## asmA – Protein AsmA, Escherichia coli

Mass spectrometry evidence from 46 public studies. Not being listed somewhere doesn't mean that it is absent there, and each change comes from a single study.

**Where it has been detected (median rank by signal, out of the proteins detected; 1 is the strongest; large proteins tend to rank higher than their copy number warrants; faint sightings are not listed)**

- cultured cells (Escherichia coli with Piromyces finnis) — #600 of 1600 (1 study)
- cultured cells — #1000 of 2000 (37 studies, middle half 800 to 1200)
- biofilm — #1200 of 2100 (2 studies, 1100 to 1300)
- cultured cells (Escherichia coli with Escherichia virus T7) — #1400 of 2700 (1 study)
- cultured cells (Escherichia coli with Escherichia phage hildybeyeler) — #1600 of 2400 (1 study)

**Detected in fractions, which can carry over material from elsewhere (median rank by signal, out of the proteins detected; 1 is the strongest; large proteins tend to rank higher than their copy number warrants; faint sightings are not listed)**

- cultured cells, membrane vesicles, gradient fraction 4 — #170 of 2000 (1 study)
- cultured cells, membrane vesicles, gradient fraction 5 — #190 of 2000 (1 study)
- cultured cells, membrane vesicles, gradient fraction 3 — #180 of 1600 (1 study)
- cultured cells, membrane vesicles, gradient fraction 6 — #230 of 2000 (1 study)
- cultured cells, membranes — #230 of 1600 (2 studies, 180 to 280)
- cultured cells, membrane vesicles, gradient fraction 7 — #280 of 2000 (1 study)
- cultured cells, membrane vesicles, gradient fraction 11 — #320 of 1900 (1 study)
- cultured cells, membrane vesicles — #330 of 1500 (1 study)
- cultured cells, membrane vesicles, gradient fraction 8 — #380 of 2000 (1 study)

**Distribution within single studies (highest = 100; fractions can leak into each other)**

- fractions of cultured cells: membrane vesicles, gradient fraction 4 100, membrane vesicles, gradient fraction 3 85, membrane vesicles, gradient fraction 5 83, membrane vesicles, gradient fraction 6 68, down to membrane vesicles 41
- fractions of cultured cells: Tris/Triton X-100-soluble fraction 100, Tris/SDS-soluble fraction 37

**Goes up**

- early stationary phase vs exponential phase — Escherichia coli K-12 DH5α cells grown in M9LB medium — 1.4x (n=3)
- evolved K4Me2 vs K4e parental strain — engineered formatotrophic Escherichia coli K4 strains — 3.8x (n=3)

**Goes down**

- periplasmic hGH production (Hbp signal peptide) vs empty vector — Escherichia coli W3110 Δrha cells carrying a rhamnose-inducible expression vector, grown in LB — 1.9x (n=3)
- glucose plus casamino acids vs glucose only, argR deletion — Escherichia coli BW25113 cells grown in M9 minimal medium — 1.5x (n=3)

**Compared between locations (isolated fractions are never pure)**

- Tris/Triton X-100-soluble fraction vs Tris-soluble fraction — Escherichia coli K-12 MG1655 cells grown in LB to early stationary phase — quantified only in Triton-soluble (n=3)
- Tris/SDS-soluble fraction vs Tris-soluble fraction — Escherichia coli K-12 MG1655 cells grown in LB to early stationary phase — quantified only in SDS-soluble (n=3)